== 4-Acetamidobutyric acid ==

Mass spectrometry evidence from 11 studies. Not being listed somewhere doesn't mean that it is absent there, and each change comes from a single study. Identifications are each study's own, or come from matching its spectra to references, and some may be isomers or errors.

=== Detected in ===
mother bulb (Corydalis yanhusuo) | 1 study
son bulb (Corydalis yanhusuo) | 1 study
fruit (Eriobotrya japonica) | 1 study
jejunum lumen (Homo sapiens) | 1 study
blood serum (Homo sapiens) | 1 study
urine (Homo sapiens) | 1 study
blood plasma (Mus musculus) | 1 study
brain (Mus musculus) | 1 study
cecal contents (Mus musculus) | 1 study
cecal contents (Mus musculus with Eggerthella lenta) | 1 study
large intestine contents (Mus musculus) | 1 study
large intestine contents (Mus musculus with Eggerthella lenta) | 1 study
small intestine contents (Mus musculus) | 1 study
small intestine contents (Mus musculus with Eggerthella lenta) | 1 study
feces (Mus musculus) | 1 study
urine (Rattus norvegicus) | 1 study
small intestine lumen (microbial community with Homo sapiens) | 1 study
stool (microbial community with Homo sapiens) | 1 study

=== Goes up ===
high-cellulose purified diet vs low-fiber purified diet, both with anti-PD-1 — feces of female C57BL/6J mice bearing subcutaneous tumors — 3-fold (n=6)